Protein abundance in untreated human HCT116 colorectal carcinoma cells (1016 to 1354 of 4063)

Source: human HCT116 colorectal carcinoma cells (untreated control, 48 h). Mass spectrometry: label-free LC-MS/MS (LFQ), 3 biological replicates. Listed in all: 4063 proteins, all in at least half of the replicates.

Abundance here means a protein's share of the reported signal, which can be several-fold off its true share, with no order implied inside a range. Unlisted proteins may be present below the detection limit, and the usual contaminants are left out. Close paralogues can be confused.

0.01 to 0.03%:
- ABHD11 – sn-1-specific diacylglycerol lipase ABHD11
- ABHD14B – Putative protein-lysine deacylase ABHD14B
- ACAA1 – 3-ketoacyl-CoA thiolase, peroxisomal
- ACADM – Medium-chain specific acyl-CoA dehydrogenase, mitochondrial
- AFG3L2 – Mitochondrial inner membrane m-AAA protease component AFG3L2
- AIP – AH receptor-interacting protein
- AKR7A2 – Aflatoxin B1 aldehyde reductase member 2
- ALDH9A1 – 4-trimethylaminobutyraldehyde dehydrogenase
- AP3B1 – AP-3 complex subunit beta-1
- APMAP – Adipocyte plasma membrane-associated protein
- ARHGEF2 – Rho guanine nucleotide exchange factor 2
- ARPC3 – Actin-related protein 2/3 complex subunit 3
- ARPC4 – Actin-related protein 2/3 complex subunit 4
- ATP5IF1 – ATPase inhibitor, mitochondrial
- ATP5MG – ATP synthase F(0) complex subunit g, mitochondrial
- ATP5PB – ATP synthase peripheral stalk subunit b, mitochondrial
- ATP6V1B2 – V-type proton ATPase subunit B, brain isoform
- B2M – Beta-2-microglobulin
- BAG6 – Large proline-rich protein BAG6
- BAZ1B – Tyrosine-protein kinase BAZ1B
- CAVIN1 – Caveolae-associated protein 1
- CBX5 – Chromobox protein homolog 5
- CCDC6 – Coiled-coil domain-containing protein 6
- CD2AP – CD2-associated protein
- CNP – 2',3'-cyclic-nucleotide 3'-phosphodiesterase
- COPS3 – COP9 signalosome complex subunit 3
- COPS5 – COP9 signalosome complex subunit 5
- COX6B1 – Cytochrome c oxidase subunit 6B1
- CTSB – Cathepsin B
- CUL4B – Cullin-4B
- DAP3 – Small ribosomal subunit protein mS29
- DFFA – DNA fragmentation factor subunit alpha
- DHX30 – ATP-dependent RNA helicase DHX30
- DIS3 – Exosome complex exonuclease RRP44
- DNAJB11 – DnaJ homolog subfamily B member 11
- DNTTIP2 – Deoxynucleotidyltransferase terminal-interacting protein 2
- DPY30 – Protein dpy-30 homolog
- DRG1 – Developmentally-regulated GTP-binding protein 1
- DYNC1LI1 – Cytoplasmic dynein 1 light intermediate chain 1
- DYNLL1 – Dynein light chain 1, cytoplasmic
- EBNA1BP2 – Probable rRNA-processing protein EBP2
- EDF1 – Endothelial differentiation-related factor 1
- EEA1 – Early endosome antigen 1
- EIF2A – Eukaryotic translation initiation factor 2A
- EIF2AK2 – Interferon-induced, double-stranded RNA-activated protein kinase
- EMD – Emerin
- EWSR1 – RNA-binding protein EWS
- EXOSC10 – Exosome complex component 10
- FAM120A – Constitutive coactivator of PPAR-gamma-like protein 1
- FAM162A – Protein FAM162A
- FLII – Protein flightless-1 homolog
- FTSJ3 – pre-rRNA 2'-O-ribose RNA methyltransferase FTSJ3
- FXR1 – RNA-binding protein FXR1
- GALK1 – Galactokinase
- GATD3 – Glutamine amidotransferase-like class 1 domain-containing protein 3, mitochondrial
- GEMIN5 – Gem-associated protein 5
- GET3 – ATPase GET3
- GLS – Glutaminase kidney isoform, mitochondrial
- GRB2 – Growth factor receptor-bound protein 2
- GTPBP4 – GTP-binding protein 4
- HAT1 – Histone acetyltransferase type B catalytic subunit
- HCFC1 – Host cell factor 1
- HDAC1 – Histone deacetylase 1
- HDHD5 – Haloacid dehalogenase-like hydrolase domain-containing 5
- HEATR1 – HEAT repeat-containing protein 1
- HK1 – Hexokinase-1
- HLA-A – HLA class I histocompatibility antigen, A alpha chain
- HMBS – Porphobilinogen deaminase
- HMOX2 – Heme oxygenase 2
- HSPA4L – Heat shock 70 kDa protein 4L
- IDH2 – Isocitrate dehydrogenase [NADP], mitochondrial
- ILKAP – Integrin-linked kinase-associated serine/threonine phosphatase 2C
- IPO4 – Importin-4
- KIF4A – Chromosome-associated kinesin KIF4A
- LMAN2 – Vesicular integral-membrane protein VIP36
- LSM4 – U6 snRNA-associated Sm-like protein LSm4
- LSM8 – U6 snRNA-associated Sm-like protein LSm8
- LYAR – Cell growth-regulating nucleolar protein
- MAPK1 – Mitogen-activated protein kinase 1
- ME1 – NADP-dependent malic enzyme
- MPST – 3-mercaptopyruvate sulfurtransferase
- MRTO4 – mRNA turnover protein 4 homolog
- MTA2 – Metastasis-associated protein MTA2
- MTCH2 – Mitochondrial carrier homolog 2
- MYG1 – MYG1 exonuclease
- NANS – N-acetylneuraminate-9-phosphate synthase
- NCAPD2 – Condensin complex subunit 1
- NCLN – BOS complex subunit NCLN
- NDRG1 – Protein NDRG1
- NDUFA13 – NADH dehydrogenase [ubiquinone] 1 alpha subcomplex subunit 13
- NDUFA5 – NADH dehydrogenase [ubiquinone] 1 alpha subcomplex subunit 5
- NDUFB10 – NADH dehydrogenase [ubiquinone] 1 beta subcomplex subunit 10
- NDUFV1 – NADH dehydrogenase [ubiquinone] flavoprotein 1, mitochondrial
- NOMO2/NOMO1/NOMO3 – BOS complex subunit NOMO2
- NUDT21 – Cleavage and polyadenylation specificity factor subunit 5
- NUP50 – Nuclear pore complex protein Nup50
- NUP98 – Nuclear pore complex protein Nup98-Nup96
- OCIAD1 – OCIA domain-containing protein 1
- OGA – Protein O-GlcNAcase
- OGDH – 2-oxoglutarate dehydrogenase complex component E1
- OPA1 – Dynamin-like GTPase OPA1, mitochondrial
- OSBP – Oxysterol-binding protein 1
- PAPSS1 – Bifunctional 3'-phosphoadenosine 5'-phosphosulfate synthase 1
- PCNP – PEST proteolytic signal-containing nuclear protein
- PDLIM1 – PDZ and LIM domain protein 1
- PES1 – Pescadillo homolog
- PFDN1 – Prefoldin subunit 1
- PFDN4 – Prefoldin subunit 4
- PFKM – ATP-dependent 6-phosphofructokinase, muscle type
- PGAM5 – Serine/threonine-protein phosphatase PGAM5, mitochondrial
- PGLS – 6-phosphogluconolactonase
- PGM3 – Phosphoacetylglucosamine mutase
- PGRMC1 – Membrane-associated progesterone receptor component 1
- PICALM – Phosphatidylinositol-binding clathrin assembly protein
- PKP3 – Plakophilin-3
- PLCB3 – 1-phosphatidylinositol 4,5-bisphosphate phosphodiesterase beta-3
- PNP – Purine nucleoside phosphorylase
- PNPO – Pyridoxine-5'-phosphate oxidase
- POLR1C – DNA-directed RNA polymerases I and III subunit RPAC1
- POR – NADPH--cytochrome P450 reductase
- PPA2 – Inorganic pyrophosphatase 2, mitochondrial
- PPFIA1 – Liprin-alpha-1
- PPIF – Peptidyl-prolyl cis-trans isomerase F, mitochondrial
- PPME1 – Protein phosphatase methylesterase 1
- PPP1R12A – Protein phosphatase 1 regulatory subunit 12A
- PPP1R7 – Protein phosphatase 1 regulatory subunit 7
- PPP4C – Serine/threonine-protein phosphatase 4 catalytic subunit
- PRPSAP2 – Phosphoribosyl pyrophosphate synthase-associated protein 2
- PSIP1 – PC4 and SFRS1-interacting protein
- PTK7 – Inactive tyrosine-protein kinase 7
- PTPN11 – Tyrosine-protein phosphatase non-receptor type 11
- PTRH2 – Peptidyl-tRNA hydrolase 2, mitochondrial
- RAB1B – Ras-related protein Rab-1B
- RAB6A – Ras-related protein Rab-6A
- RNF20 – E3 ubiquitin-protein ligase BRE1A
- RPL36A – Large ribosomal subunit protein eL42
- RPL38 – Large ribosomal subunit protein eL38
- RPRD1B – Regulation of nuclear pre-mRNA domain-containing protein 1B
- RRP12 – RRP12-like protein
- RSU1 – Ras suppressor protein 1
- RTRAF – RNA transcription, translation and transport factor protein
- SAE1 – SUMO-activating enzyme subunit 1
- SART1 – U4/U6.U5 tri-snRNP-associated protein 1
- SDHB – Succinate dehydrogenase [ubiquinone] iron-sulfur subunit, mitochondrial
- SEPHS1 – Selenide, water dikinase 1
- SERPINB1 – Leukocyte elastase inhibitor
- SF3A2 – Splicing factor 3A subunit 2
- SH3KBP1 – SH3 domain-containing kinase-binding protein 1
- SLC25A6 – ADP/ATP translocase 3
- SMARCC1 – SWI/SNF complex subunit SMARCC1
- SMC4 – Structural maintenance of chromosomes protein 4
- SMPD4 – Sphingomyelin phosphodiesterase 4
- SMU1 – WD40 repeat-containing protein SMU1
- SNRNP40 – U5 small nuclear ribonucleoprotein 40 kDa protein
- SNRPB/SNRPN – Small nuclear ribonucleoprotein-associated proteins B and B'
- SNRPE – Small nuclear ribonucleoprotein E
- SNW1 – SNW domain-containing protein 1
- SNX5 – Sorting nexin-5
- SPTLC1 – Serine palmitoyltransferase 1
- STAU1 – Double-stranded RNA-binding protein Staufen homolog 1
- SUCLG2 – Succinate--CoA ligase [GDP-forming] subunit beta, mitochondrial
- SUPT6H – Transcription elongation factor SPT6
- TBL2 – Transducin beta-like protein 2
- THOP1 – Thimet oligopeptidase
- TJP1 – Tight junction protein 1
- TMED9 – Transmembrane emp24 domain-containing protein 9
- TPM1 – Tropomyosin alpha-1 chain
- TUBA4A – Tubulin alpha-4A chain
- TXNDC12 – Thioredoxin domain-containing protein 12
- TYMS – Thymidylate synthase
- U2SURP – U2 snRNP-associated SURP motif-containing protein
- UBE2H – Ubiquitin-conjugating enzyme E2 H
- UBE2O – (E3-independent) E2 ubiquitin-conjugating enzyme
- UBQLN1 – Ubiquilin-1
- UBTF – Nucleolar transcription factor 1
- UBXN1 – UBX domain-containing protein 1
- UQCRB – Cytochrome b-c1 complex subunit 7
- USP39 – Ubiquitin carboxyl-terminal hydrolase 39
- UTP14A – U3 small nucleolar RNA-associated protein 14 homolog A
- VDAC3 – Non-selective voltage-gated ion channel VDAC3
- VPS29 – Vacuolar protein sorting-associated protein 29
- VTA1 – Vacuolar protein sorting-associated protein VTA1 homolog
- WDR36 – WD repeat-containing protein 36
- ZC3HAV1 – Zinc finger CCCH-type antiviral protein 1
- ZNF326 – DBIRD complex subunit ZNF326
- ZYX – Zyxin

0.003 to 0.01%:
- ACACA – Acetyl-CoA carboxylase 1
- ACOX1 – Peroxisomal acyl-coenzyme A oxidase 1
- ADK – Adenosine kinase
- AK4 – Adenylate kinase 4, mitochondrial
- ALDH2 – Aldehyde dehydrogenase, mitochondrial
- ALDH3A2 – Aldehyde dehydrogenase family 3 member A2
- AP1B1 – AP-1 complex subunit beta-1
- ARPC2 – Actin-related protein 2/3 complex subunit 2
- ATP5MK – ATP synthase F(0) complex subunit k, mitochondrial
- BAIAP2L1 – BAR/IMD domain-containing adapter protein 2-like 1
- CCAR1 – Cell division cycle and apoptosis regulator protein 1
- CDK2 – Cyclin-dependent kinase 2
- CHERP – Calcium homeostasis endoplasmic reticulum protein
- CIAO2B – Cytosolic iron-sulfur assembly component 2B
- CIAPIN1 – Anamorsin
- CLINT1 – Clathrin interactor 1
- CLIP1 – CAP-Gly domain-containing linker protein 1
- CLPX – ATP-dependent clpX-like chaperone, mitochondrial
- CNBP – CCHC-type zinc finger nucleic acid binding protein
- COX7A2 – Cytochrome c oxidase subunit 7A2, mitochondrial
- CRK – Adapter molecule crk
- CRKL – Crk-like protein
- CTNNBL1 – Beta-catenin-like protein 1
- DBNL – Drebrin-like protein
- DCBLD2 – Discoidin, CUB and LCCL domain-containing protein 2
- DCTPP1 – dCTP pyrophosphatase 1
- DDX23 – Probable ATP-dependent RNA helicase DDX23
- DEK – Protein DEK
- DNAJC9 – DnaJ homolog subfamily C member 9
- ECH1 – Delta(3,5)-Delta(2,4)-dienoyl-CoA isomerase, mitochondrial
- ECI1 – Enoyl-CoA delta isomerase 1, mitochondrial
- EEF1E1 – Eukaryotic translation elongation factor 1 epsilon-1
- EFHD2 – EF-hand domain-containing protein D2
- EIF3J – Eukaryotic translation initiation factor 3 subunit J
- ENAH – Protein enabled homolog
- ENY2 – Transcription and mRNA export factor ENY2
- EPPK1 – Epiplakin
- EPS8L2 – Epidermal growth factor receptor kinase substrate 8-like protein 2
- FAF2 – FAS-associated factor 2
- FAM98B – Protein FAM98B
- FDPS – Farnesyl pyrophosphate synthase
- FLNC – Filamin-C
- GAPVD1 – GTPase-activating protein and VPS9 domain-containing protein 1
- GNAI2 – Guanine nucleotide-binding protein G(i) subunit alpha-2
- GOLGB1 – Golgin subfamily B member 1
- HADH – Hydroxyacyl-coenzyme A dehydrogenase, mitochondrial
- HDGFL2 – Hepatoma-derived growth factor-related protein 2
- HECTD1 – E3 ubiquitin-protein ligase HECTD1
- HEXB – Beta-hexosaminidase subunit beta
- HINT2 – Adenosine 5'-monophosphoramidase HINT2
- HSBP1 – Heat shock factor-binding protein 1
- HSPBP1 – Hsp70-binding protein 1
- IDI1 – Isopentenyl-diphosphate Delta-isomerase 1
- ILVBL – 2-hydroxyacyl-CoA lyase 2
- IMPA1 – Inositol monophosphatase 1
- IPO9 – Importin-9
- ISOC1 – Isochorismatase domain-containing protein 1
- JPT2 – Jupiter microtubule associated homolog 2
- KLC1 – Kinesin light chain 1
- KLC2 – Kinesin light chain 2
- KPNA4 – Importin subunit alpha-3
- KPNA6 – Importin subunit alpha-7
- KRR1 – KRR1 small subunit processome component homolog
- LARP1 – La-related protein 1
- LGALS3BP – Galectin-3-binding protein
- LIN7C – Protein lin-7 homolog C
- LUC7L3 – Luc7-like protein 3
- MCTS1 – Malignant T-cell-amplified sequence 1
- MED15 – Mediator of RNA polymerase II transcription subunit 15
- MOV10 – Helicase MOV-10
- MRPL1 – Large ribosomal subunit protein uL1m
- MRPL44 – Large ribosomal subunit protein mL44
- MRPS22 – Small ribosomal subunit protein mS22
- MRPS26 – Small ribosomal subunit protein mS26
- NAA50 – N-alpha-acetyltransferase 50
- NAE1 – NEDD8-activating enzyme E1 regulatory subunit
- NCBP1 – Nuclear cap-binding protein subunit 1
- NEDD8 – Ubiquitin-like protein NEDD8
- NIF3L1 – NIF3-like protein 1
- NIT2 – Omega-amidase NIT2
- NOP16 – Nucleolar protein 16
- NTMT1 – N-terminal Xaa-Pro-Lys N-methyltransferase 1
- NUDCD1 – NudC domain-containing protein 1
- NUP133 – Nuclear pore complex protein Nup133
- NUP210 – Nuclear pore membrane glycoprotein 210
- OXCT1 – Succinyl-CoA:3-ketoacid coenzyme A transferase 1, mitochondrial
- PALLD – Palladin
- PDE12 – 2',5'-phosphodiesterase 12
- PDE4DIP – Myomegalin
- PDHA1 – Pyruvate dehydrogenase E1 component subunit alpha, somatic form, mitochondrial
- PDXK – Pyridoxal kinase
- PFDN6 – Prefoldin subunit 6
- PGM2 – Phosphopentomutase
- PHPT1 – 14 kDa phosphohistidine phosphatase
- PIN1 – Peptidyl-prolyl cis-trans isomerase NIMA-interacting 1
- PITRM1 – Presequence protease, mitochondrial
- PLOD1 – Procollagen-lysine,2-oxoglutarate 5-dioxygenase 1
- PLPBP – Pyridoxal phosphate homeostasis protein
- POLR2A – DNA-directed RNA polymerase II subunit RPB1
- POLR2C – DNA-directed RNA polymerase II subunit RPB3
- PPIH – Peptidyl-prolyl cis-trans isomerase H
- PRPF3 – U4/U6 small nuclear ribonucleoprotein Prp3
- PRRC1 – Protein PRRC1
- PRRC2C – Protein PRRC2C
- PSMB6 – Proteasome subunit beta type-6
- PTCD3 – Small ribosomal subunit protein mS39
- PTGES2 – Prostaglandin E synthase 2
- RAB4A – Ras-related protein Rab-4A
- RBM17 – Splicing factor 45
- RBM26 – RNA-binding protein 26
- REEP5 – Receptor expression-enhancing protein 5
- RFC5 – Replication factor C subunit 5
- RRP1B – Ribosomal RNA processing protein 1 homolog B
- RRS1 – Ribosome biogenesis regulatory protein homolog
- RTN4 – Reticulon-4
- SAR1A – Small COPII coat GTPase SAR1A
- SCFD1 – Sec1 family domain-containing protein 1
- SCRIB – Protein scribble homolog
- SEC23B – Protein transport protein Sec23B
- SERPINB5 – Serpin B5
- SH3GL1 – Endophilin-A2
- SLC25A20 – Mitochondrial carnitine/acylcarnitine carrier protein
- SMARCA4 – SWI/SNF-related matrix-associated actin-dependent regulator of chromatin subfamily A member 4
- SMCHD1 – Structural maintenance of chromosomes flexible hinge domain-containing protein 1
- SNX3 – Sorting nexin-3
- SNX6 – Sorting nexin-6
- SPAG9 – C-Jun-amino-terminal kinase-interacting protein 4
- SRPRA – Signal recognition particle receptor subunit alpha
- SRPRB – Signal recognition particle receptor subunit beta
- SSR4 – Translocon-associated protein subunit delta
- STAM – Signal transducing adapter molecule 1
- STK24 – Serine/threonine-protein kinase 24
- STXBP2 – Syntaxin-binding protein 2
- SUCLG1 – Succinate--CoA ligase [ADP/GDP-forming] subunit alpha, mitochondrial
- TACO1 – Translational activator of cytochrome c oxidase 1
- TECR – Very-long-chain enoyl-CoA reductase
- TMEM43 – Transmembrane protein 43
- TMX1 – Thioredoxin-related transmembrane protein 1
- TOMM22 – Mitochondrial import receptor subunit TOM22 homolog
- TOMM40 – Mitochondrial import receptor subunit TOM40 homolog
- TP53BP1 – TP53-binding protein 1
- TPM2 – Tropomyosin beta chain
- TRA2B – Transformer-2 protein homolog beta
- TRMT112 – Multifunctional methyltransferase subunit TRM112-like protein
- TSR1 – Pre-rRNA-processing protein TSR1 homolog
- TUBG1/TUBG2 – Tubulin gamma-1 chain
- UBE2V1 – Ubiquitin-conjugating enzyme E2 variant 1
- UCHL5 – Ubiquitin carboxyl-terminal hydrolase isozyme L5
- UHRF1 – E3 ubiquitin-protein ligase UHRF1
- USP47 – Ubiquitin carboxyl-terminal hydrolase 47
- VASP – Vasodilator-stimulated phosphoprotein
- VRK1 – Serine/threonine-protein kinase VRK1
- XPO5 – Exportin-5